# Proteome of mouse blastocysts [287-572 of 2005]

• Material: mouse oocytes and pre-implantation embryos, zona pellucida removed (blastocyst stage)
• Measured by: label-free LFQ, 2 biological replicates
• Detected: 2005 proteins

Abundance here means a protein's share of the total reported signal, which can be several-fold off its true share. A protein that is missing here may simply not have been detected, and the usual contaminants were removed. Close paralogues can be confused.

• Pdia6 (Protein disulfide-isomerase A6) [0.057%]
• Rps23 (Small ribosomal subunit protein uS12) [0.057%]
• Arpc4 (Actin-related protein 2/3 complex subunit 4) [0.057%]
• Atp5po (ATP synthase peripheral stalk subunit OSCP, mitochondrial) [0.056%]
• Mtmr14 (Phosphatidylinositol-3,5-bisphosphate 3-phosphatase MTMR14) [0.056%]
• Rcc2 (Protein RCC2) [0.056%]
• Rps10 (Small ribosomal subunit protein eS10) [0.056%]
• Rab7a (Ras-related protein Rab-7a) [0.056%]
• Afg3l2 (Mitochondrial inner membrane m-AAA protease component AFG3L2) [0.055%]
• Ap1b1 (AP-1 complex subunit beta-1) [0.055%]
• Slc25a4 (ADP/ATP translocase 1) [0.055%]
• Lrrc59 (Leucine-rich repeat-containing protein 59) [0.054%]
• Gpi (Glucose-6-phosphate isomerase) [0.054%]
• Ass1 (Argininosuccinate synthase) [0.054%]
• Prdx3 (Thioredoxin-dependent peroxide reductase, mitochondrial) [0.054%]
• Psma7 (Proteasome subunit alpha type-7) [0.053%]
• Psmb5 (Proteasome subunit beta type-5) [0.053%]
• St13 (Hsc70-interacting protein) [0.053%]
• H2ac20/Hist2h2aa1 (Histone H2A type 2-C) [0.053%]
• Rpn1 (Dolichyl-diphosphooligosaccharide--protein glycosyltransferase subunit 1) [0.052%]
• Eif3b (Eukaryotic translation initiation factor 3 subunit B) [0.052%]
• Lgals1 (Galectin-1) [0.052%]
• Psat1 (Phosphoserine aminotransferase) [0.052%]
• Sptan1 (Spectrin alpha chain, non-erythrocytic 1) [0.052%]
• Mthfd1 (C-1-tetrahydrofolate synthase, cytoplasmic) [0.052%]
• Rpl31 (Large ribosomal subunit protein eL31) [0.052%]
• Echs1 (Enoyl-CoA hydratase, mitochondrial) [0.051%]
• Nub1 (NEDD8 ultimate buster 1) [0.051%]
• Uqcrc1 (Cytochrome b-c1 complex subunit 1, mitochondrial) [0.051%]
• Psma4 (Proteasome subunit alpha type-4) [0.051%]
• Dnm1l (Dynamin-1-like protein) [0.051%]
• Ap2a2 (AP-2 complex subunit alpha-2) [0.05%]
• Ahcy (Adenosylhomocysteinase) [0.05%]
• Phgdh (D-3-phosphoglycerate dehydrogenase) [0.05%]
• Iqgap1 (Ras GTPase-activating-like protein IQGAP1) [0.05%]
• Eif2s1 (Eukaryotic translation initiation factor 2 subunit 1) [0.05%]
• Psmd11 (26S proteasome non-ATPase regulatory subunit 11) [0.05%]
• Nsf (Vesicle-fusing ATPase) [0.049%]
• Ywhah (14-3-3 protein eta) [0.049%]
• Sord (Sorbitol dehydrogenase) [0.049%]
• Fabp5 (Fatty acid-binding protein 5) [0.049%]
• Eif2s2 (Eukaryotic translation initiation factor 2 subunit 2) [0.049%]
• Psmd5 (26S proteasome non-ATPase regulatory subunit 5) [0.049%]
• Cox5a (Cytochrome c oxidase subunit 5A, mitochondrial) [0.049%]
• Atp6v1a (V-type proton ATPase catalytic subunit A) [0.049%]
• Ppp1ca (Serine/threonine-protein phosphatase PP1-alpha catalytic subunit) [0.049%]
• Rbbp7 (Histone-binding protein RBBP7) [0.048%]
• Cfl2 (Cofilin-2) [0.048%]
• Hnrnph1 (Heterogeneous nuclear ribonucleoprotein H) [0.048%]
• Rpl10/Rpl10l (Large ribosomal subunit protein uL16) [0.047%]
• Rpl19 (Large ribosomal subunit protein eL19) [0.047%]
• Ywhab (14-3-3 protein beta/alpha) [0.047%]
• Xpo1 (Exportin-1) [0.047%]
• Srsf3 (Serine/arginine-rich splicing factor 3) [0.047%]
• Eprs1 (Bifunctional glutamate/proline--tRNA ligase) [0.047%]
• Cpt2 (Carnitine O-palmitoyltransferase 2, mitochondrial) [0.047%]
• Top2a (DNA topoisomerase 2-alpha) [0.047%]
• Nap1l4 (Nucleosome assembly protein 1-like 4) [0.046%]
• Bcl2l10 (Bcl-2-like protein 10) [0.046%]
• Smarca5 (SWI/SNF-related matrix-associated actin-dependent regulator of chromatin subfamily A member 5) [0.046%]
• Nop56 (Nucleolar protein 56) [0.046%]
• Pgam1 (Phosphoglycerate mutase 1) [0.046%]
• Dlat (Dihydrolipoyllysine-residue acetyltransferase component of pyruvate dehydrogenase complex, mitochondrial) [0.045%]
• Pdhb (Pyruvate dehydrogenase E1 component subunit beta, mitochondrial) [0.045%]
• Cse1l (Exportin-2) [0.045%]
• Glrx (Glutaredoxin-1) [0.045%]
• Gabarapl2 (Gamma-aminobutyric acid receptor-associated protein-like 2) [0.044%]
• Mecr (Enoyl-[acyl-carrier-protein] reductase, mitochondrial) [0.044%]
• Elob (Elongin-B) [0.044%]
• Psmd2 (26S proteasome non-ATPase regulatory subunit 2) [0.044%]
• Clic4 (Chloride intracellular channel protein 4) [0.044%]
• Tmem14c (Transmembrane protein 14C) [0.044%, found in 1 of 2]
• Atp1a1 (Sodium/potassium-transporting ATPase subunit alpha-1) [0.044%]
• Copb2 (Coatomer subunit beta') [0.044%]
• Rps28 (Small ribosomal subunit protein eS28) [0.044%]
• Anp32a (Acidic leucine-rich nuclear phosphoprotein 32 family member A) [0.044%]
• Mdh1 (Malate dehydrogenase, cytoplasmic) [0.043%]
• Psmb6 (Proteasome subunit beta type-6) [0.043%]
• Tagln2 (Transgelin-2) [0.043%]
• Rps27 (Small ribosomal subunit protein eS27) [0.043%]
• Pitrm1 (Presequence protease, mitochondrial) [0.042%]
• Gm2a (Ganglioside GM2 activator) [0.042%]
• Snx3 (Sorting nexin-3) [0.042%]
• Sdha (Succinate dehydrogenase [ubiquinone] flavoprotein subunit, mitochondrial) [0.042%]
• Cyp2s1 (Cytochrome P450 2S1) [0.042%]
• Hnrnpm (Heterogeneous nuclear ribonucleoprotein M) [0.041%]
• Coro1c (Coronin-1C) [0.041%]
• Etfa (Electron transfer flavoprotein subunit alpha, mitochondrial) [0.041%]
• Canx (Calnexin) [0.041%]
• H1-5 (Histone H1.5) [0.041%]
• Otub1 (Ubiquitin thioesterase OTUB1) [0.041%]
• Rab5c (Ras-related protein Rab-5C) [0.041%]
• Atp5f1c (ATP synthase F(1) complex subunit gamma, mitochondrial) [0.04%]
• Atp5pb (ATP synthase peripheral stalk subunit b, mitochondrial) [0.04%]
• H1-1 (Histone H1.1) [0.04%]
• Rpl36a (Large ribosomal subunit protein eL42) [0.04%]
• Mgst3 (Glutathione S-transferase 3, mitochondrial) [0.04%]
• Adss2 (Adenylosuccinate synthetase isozyme 2) [0.04%]
• Ctsd (Cathepsin D) [0.039%]
• Hdlbp (Vigilin) [0.039%]
• Nsfl1c (NSFL1 cofactor p47) [0.039%]
• Ldhc (L-lactate dehydrogenase C chain) [0.039%]
• Ppib (Peptidyl-prolyl cis-trans isomerase B) [0.039%]
• Hdgf (Hepatoma-derived growth factor) [0.039%]
• Dars1 (Aspartate--tRNA ligase, cytoplasmic) [0.039%]
• Nlrp4b (NACHT, LRR and PYD domains-containing protein 4B) [0.038%]
• Lrp2 (Low-density lipoprotein receptor-related protein 2) [0.038%]
• Msh2 (DNA mismatch repair protein Msh2) [0.038%]
• Glud1 (Glutamate dehydrogenase 1, mitochondrial) [0.038%]
• Hnrnpl (Heterogeneous nuclear ribonucleoprotein L) [0.038%]
• Fh (Fumarate hydratase, mitochondrial) [0.038%]
• Atp5pd (ATP synthase peripheral stalk subunit d, mitochondrial) [0.038%]
• Dync1h1 (Cytoplasmic dynein 1 heavy chain 1) [0.038%]
• Akr1b8 (Aldose reductase-related protein 2) [0.038%]
• Sf3b1 (Splicing factor 3B subunit 1) [0.037%]
• Hmgb1 (High mobility group protein B1) [0.037%]
• G3bp2 (Ras GTPase-activating protein-binding protein 2) [0.037%]
• Eftud2 (116 kDa U5 small nuclear ribonucleoprotein component) [0.037%]
• Myo1b (Unconventional myosin-Ib) [0.037%]
• Ak2 (Adenylate kinase 2, mitochondrial) [0.037%]
• Apeh (Acylamino-acid-releasing enzyme) [0.037%]
• Hadhb (Trifunctional enzyme subunit beta, mitochondrial) [0.037%]
• Rpl24 (Large ribosomal subunit protein eL24) [0.037%]
• Parp1 (Poly [ADP-ribose] polymerase 1) [0.037%]
• Sf3b3 (Splicing factor 3B subunit 3) [0.037%]
• Rpn2 (Dolichyl-diphosphooligosaccharide--protein glycosyltransferase subunit 2) [0.036%]
• Mcm2 (DNA replication licensing factor MCM2) [0.036%]
• Psma5 (Proteasome subunit alpha type-5) [0.036%]
• Ube2k (Ubiquitin-conjugating enzyme E2 K) [0.036%]
• Psma3 (Proteasome subunit alpha type-3) [0.036%]
• Tigar (Fructose-2,6-bisphosphatase TIGAR) [0.036%]
• Cap1 (Adenylyl cyclase-associated protein 1) [0.036%]
• Rpl21 (Large ribosomal subunit protein eL21) [0.036%]
• Actr3 (Actin-related protein 3) [0.036%]
• Cisd1 (CDGSH iron-sulfur domain-containing protein 1) [0.036%]
• Txn (Thioredoxin) [0.036%]
• Kars1 (Lysine--tRNA ligase) [0.035%]
• Mcm3 (DNA replication licensing factor MCM3) [0.035%]
• Cdk1 (Cyclin-dependent kinase 1) [0.035%]
• Rps21 (Small ribosomal subunit protein eS21) [0.035%]
• Ppp2r1a (Serine/threonine-protein phosphatase 2A 65 kDa regulatory subunit A alpha isoform) [0.035%]
• Copb1 (Coatomer subunit beta) [0.035%]
• Rpl37a (Large ribosomal subunit protein eL43) [0.035%]
• Eif6 (Eukaryotic translation initiation factor 6) [0.034%]
• Supt16h (FACT complex subunit SPT16) [0.034%]
• Dppa5a (Developmental pluripotency-associated protein 5A) [0.034%]
• Dnajc7 (DnaJ homolog subfamily C member 7) [0.034%]
• Fbl (rRNA 2'-O-methyltransferase fibrillarin) [0.034%]
• Rab2a (Ras-related protein Rab-2A) [0.033%]
• Cops4 (COP9 signalosome complex subunit 4) [0.033%]
• Fahd2a (Oxaloacetate tautomerase Fahd2a, mitochondrial) [0.033%]
• Fbxo15 (F-box only protein 15) [0.033%]
• Park7 (Parkinson disease protein 7 homolog) [0.033%]
• Atp2a2 (Sarcoplasmic/endoplasmic reticulum calcium ATPase 2) [0.033%]
• Arf1/Arf3/Arf2 (ADP-ribosylation factor 1) [0.033%]
• Acox3 (Peroxisomal acyl-coenzyme A oxidase 3) [0.033%]
• Pdha1 (Pyruvate dehydrogenase E1 component subunit alpha, somatic form, mitochondrial) [0.033%]
• Mcm7 (DNA replication licensing factor MCM7) [0.032%]
• Gldc (Glycine dehydrogenase (decarboxylating), mitochondrial) [0.032%]
• Snx2 (Sorting nexin-2) [0.032%]
• Psmb1 (Proteasome subunit beta type-1) [0.032%]
• Ruvbl1 (RuvB-like 1) [0.032%]
• Khsrp (Far upstream element-binding protein 2) [0.032%]
• Srsf1 (Serine/arginine-rich splicing factor 1) [0.032%]
• Sumo2 (Small ubiquitin-related modifier 2) [0.031%]
• Ube2m (NEDD8-conjugating enzyme Ubc12) [0.031%]
• Tubb6 (Tubulin beta-6 chain) [0.031%]
• Eif4a3 (Eukaryotic initiation factor 4A-III) [0.031%]
• Psmc2 (26S proteasome regulatory subunit 7) [0.031%]
• Rsl1d1 (Ribosomal L1 domain-containing protein 1) [0.031%]
• Atp5me (ATP synthase F(0) complex subunit e, mitochondrial) [0.03%]
• Ddx19a (ATP-dependent RNA helicase DDX19A) [0.03%]
• Eif3d (Eukaryotic translation initiation factor 3 subunit D) [0.03%]
• Tpr (Nucleoprotein TPR) [0.03%]
• Ube2n (Ubiquitin-conjugating enzyme E2 N) [0.03%]
• Prep (Prolyl endopeptidase) [0.03%]
• Rangap1 (Ran GTPase-activating protein 1) [0.03%]
• Hsd17b10 (3-hydroxyacyl-CoA dehydrogenase type-2) [0.03%]
• Psmc6 (26S proteasome regulatory subunit 10B) [0.03%]
• Ctnnb1 (Catenin beta-1) [0.03%]
• Prpf8 (Pre-mRNA-processing-splicing factor 8) [0.03%]
• Slc25a15 (Mitochondrial ornithine transporter 1) [0.03%]
• Mcm6 (DNA replication licensing factor MCM6) [0.03%]
• Psmc1 (26S proteasome regulatory subunit 4) [0.03%]
• Pdcd5 (Programmed cell death protein 5) [0.029%]
• Cnbp (CCHC-type zinc finger nucleic acid binding protein) [0.029%]
• Tuba3a (Tubulin alpha-3 chain) [0.029%]
• Cstb (Cystatin-B) [0.029%]
• Snu13 (NHP2-like protein 1) [0.029%]
• Psmd1 (26S proteasome non-ATPase regulatory subunit 1) [0.029%]
• Prdx6 (Peroxiredoxin-6) [0.029%]
• Chchd3 (MICOS complex subunit Mic19) [0.029%]
• Atp6v1b2 (V-type proton ATPase subunit B, brain isoform) [0.029%]
• Tardbp (TAR DNA-binding protein 43) [0.029%]
• Stoml2 (Stomatin-like protein 2, mitochondrial) [0.029%]
• Sod2 (Superoxide dismutase [Mn], mitochondrial) [0.029%]
• Ranbp1 (Ran-specific GTPase-activating protein) [0.029%]
• Gcsh (Glycine cleavage system H protein, mitochondrial) [0.029%, found in 1 of 2]
• Pdxk (Pyridoxal kinase) [0.029%]
• Pdia4 (Protein disulfide-isomerase A4) [0.029%]
• Snrpd3 (Small nuclear ribonucleoprotein Sm D3) [0.029%]
• Erh (Enhancer of rudimentary homolog) [0.028%]
• Mapre1 (Microtubule-associated protein RP/EB family member 1) [0.028%]
• Cdh1 (Cadherin-1) [0.028%]
• Atic (Bifunctional purine biosynthesis protein ATIC) [0.028%]
• Map4 (Microtubule-associated protein 4) [0.028%]
• Rpl26 (Large ribosomal subunit protein uL24) [0.028%]
• Snrpd2 (Small nuclear ribonucleoprotein Sm D2) [0.028%]
• Mat2a (S-adenosylmethionine synthase isoform type-2) [0.028%]
• Myo1c (Unconventional myosin-Ic) [0.028%]
• Rpl38 (Large ribosomal subunit protein eL38) [0.028%]
• Vapa (Vesicle-associated membrane protein-associated protein A) [0.028%]
• Aco2 (Aconitate hydratase, mitochondrial) [0.027%]
• Supt5h (Transcription elongation factor SPT5) [0.027%]
• Arg2 (Arginase-2, mitochondrial) [0.027%]
• Qars1 (Glutamine--tRNA ligase) [0.027%]
• Psmb4 (Proteasome subunit beta type-4) [0.027%]
• Psmd13 (26S proteasome non-ATPase regulatory subunit 13) [0.027%]
• Mcm4 (DNA replication licensing factor MCM4) [0.027%]
• Gmds (GDP-mannose 4,6 dehydratase) [0.027%]
• Eif3e (Eukaryotic translation initiation factor 3 subunit E) [0.027%]
• Caprin1 (Caprin-1) [0.026%]
• Fbp2 (Fructose-1,6-bisphosphatase isozyme 2) [0.026%]
• Nop58 (Nucleolar protein 58) [0.026%]
• Ddx17 (Probable ATP-dependent RNA helicase DDX17) [0.026%]
• Gars1 (Glycine--tRNA ligase) [0.026%]
• Prmt1 (Protein arginine N-methyltransferase 1) [0.026%]
• Sub1 (Activated RNA polymerase II transcriptional coactivator p15) [0.026%]
• Gatd3 (Glutamine amidotransferase-like class 1 domain-containing protein 3, mitochondrial) [0.026%]
• Nutf2 (Nuclear transport factor 2) [0.026%]
• Rhot1 (Mitochondrial Rho GTPase 1) [0.026%]
• Msh6 (DNA mismatch repair protein Msh6) [0.025%]
• Nlrp9a (NACHT, LRR and PYD domains-containing protein 9A) [0.025%]
• Ssrp1 (FACT complex subunit SSRP1) [0.025%]
• Epcam (Epithelial cell adhesion molecule) [0.025%]
• Rpl32 (Large ribosomal subunit protein eL32) [0.025%]
• Rbmxl1/Rbmx (RNA binding motif protein, X-linked-like-1) [0.025%]
• Eef1b (Elongation factor 1-beta) [0.025%]
• Edc4 (Enhancer of mRNA-decapping protein 4) [0.025%]
• Idh3g (Isocitrate dehydrogenase [NAD] subunit gamma 1, mitochondrial) [0.025%]
• Rpl17 (Large ribosomal subunit protein uL22) [0.025%]
• Tomm34 (Mitochondrial import receptor subunit TOM34) [0.025%]
• Vamp3/Vamp2 (Vesicle-associated membrane protein 3) [0.025%]
• Iars1 (Isoleucine--tRNA ligase, cytoplasmic) [0.025%]
• Eif1ax/Eif1a (Eukaryotic translation initiation factor 1A, X-chromosomal) [0.025%]
• Snrpd1 (Small nuclear ribonucleoprotein Sm D1) [0.024%]
• Snx5 (Sorting nexin-5) [0.024%]
• Aldh4a1 (Delta-1-pyrroline-5-carboxylate dehydrogenase, mitochondrial) [0.024%]
• Aprt (Adenine phosphoribosyltransferase) [0.024%]
• Naa50 (N-alpha-acetyltransferase 50) [0.024%]
• Got1 (Aspartate aminotransferase, cytoplasmic) [0.024%]
• H1-3 (Histone H1.3) [0.024%]
• Cyb5r3 (NADH-cytochrome b5 reductase 3) [0.024%]
• Txnrd1 (Thioredoxin reductase 1, cytoplasmic) [0.024%]
• Fubp1 (Far upstream element-binding protein 1) [0.023%]
• Dnaja2 (DnaJ homolog subfamily A member 2) [0.023%]
• Polr2g (DNA-directed RNA polymerase II subunit RPB7) [0.023%]
• Dcakd (Dephospho-CoA kinase domain-containing protein) [0.023%]
• Usp5 (Ubiquitin carboxyl-terminal hydrolase 5) [0.023%]
• Psmc3 (26S proteasome regulatory subunit 6A) [0.023%]
• Gmps (GMP synthase [glutamine-hydrolyzing]) [0.023%]
• Gps1 (COP9 signalosome complex subunit 1) [0.023%]
• Fus (RNA-binding protein FUS) [0.023%]
• Ddost (Dolichyl-diphosphooligosaccharide--protein glycosyltransferase 48 kDa subunit) [0.023%]
• Cad (Multifunctional protein CAD) [0.023%]
• Ruvbl2 (RuvB-like 2) [0.023%]
• Nudc (Nuclear migration protein nudC) [0.023%]
• Chchd2 (Coiled-coil-helix-coiled-coil-helix domain-containing protein 2) [0.023%]
• Lrrc47 (Leucine-rich repeat-containing protein 47) [0.022%]
• Uchl3/Uchl4 (Ubiquitin carboxyl-terminal hydrolase isozyme L3) [0.022%]
• Vps35 (Vacuolar protein sorting-associated protein 35) [0.022%]
• Taldo1 (Transaldolase) [0.022%]
• Pfdn1 (Prefoldin subunit 1) [0.022%]
• Acaa2 (3-ketoacyl-CoA thiolase, mitochondrial) [0.022%]
• Psmd6 (26S proteasome non-ATPase regulatory subunit 6) [0.022%]
• Chdh (Choline dehydrogenase, mitochondrial) [0.022%]
• Trim43b (Tripartite motif-containing protein 43B) [0.022%]
• Matr3 (Matrin-3) [0.022%]
• Sucla2 (Succinate--CoA ligase [ADP-forming] subunit beta, mitochondrial) [0.022%]
• Csrp1 (Cysteine and glycine-rich protein 1) [0.022%]
• Paics (Bifunctional phosphoribosylaminoimidazole carboxylase/phosphoribosylaminoimidazole succinocarboxamide synthetase) [0.022%]
• Srsf5 (Serine/arginine-rich splicing factor 5) [0.022%]
• Pc (Pyruvate carboxylase, mitochondrial) [0.022%]
• Rtn4 (Reticulon-4) [0.022%]
• Acsl1 (Long-chain-fatty-acid--CoA ligase 1) [0.022%]
• Ckmt1 (Creatine kinase U-type, mitochondrial) [0.022%]